TG 18:3_32:1

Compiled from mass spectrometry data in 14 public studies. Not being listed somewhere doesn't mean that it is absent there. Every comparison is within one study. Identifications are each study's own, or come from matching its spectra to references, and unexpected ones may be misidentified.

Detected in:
  blood plasma (Homo sapiens) | 4 studies
  liver (Mus musculus) | 2 studies
  blood serum (Homo sapiens) | 1 study
  umbilical cord blood plasma (Homo sapiens) | 1 study
  feces (Homo sapiens) | 1 study
  A549 cells (Homo sapiens) | 1 study
  liver tumor (Mus musculus) | 1 study
  blood plasma (Mus musculus) | 1 study
  white adipose tissue (Myotis lucifugus) | 1 study
  liver (Rattus norvegicus) | 1 study

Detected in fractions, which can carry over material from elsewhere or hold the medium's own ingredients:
  SH-SY5Y cells, endolysosomes (Homo sapiens) | 1 study

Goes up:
  plasma of mice bearing A375 human melanoma xenografts; long-chain triglyceride ketogenic diet vs control diet: 1.9× (n=11)
  plasma of mice bearing A375 human melanoma xenografts; LCT-MCT ketogenic diet vs control diet: 1.8× (n=10)
  plasma of mice bearing WM3000 human melanoma xenografts; long-chain triglyceride ketogenic diet vs control diet: 5.4× (n=12)
  plasma of mice bearing WM3000 human melanoma xenografts; LCT-MCT ketogenic diet vs control diet: 4.8× (n=12)
  plasma of mice bearing WM47 human melanoma xenografts; long-chain triglyceride ketogenic diet vs control diet: 3.1× (n=7)
  liver of adult male C57BL/6N mice; high fat diet vs control diet, both PBS injected: 3× (n=4)